## AGAP003331 (Enolase-phosphatase E1), Anopheles gambiae

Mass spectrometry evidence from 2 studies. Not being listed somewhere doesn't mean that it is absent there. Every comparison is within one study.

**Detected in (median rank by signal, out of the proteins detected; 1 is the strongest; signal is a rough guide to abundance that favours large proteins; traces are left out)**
- Ag55 cells (Anopheles gambiae with Autographa californica multiple nucleopolyhedrovirus) — no. 270 of 1300 (1 study)
- salivary gland (Anopheles gambiae with Plasmodium berghei) — no. 920 of 3000 (1 study)
- salivary gland — no. 880 of 2600 (1 study)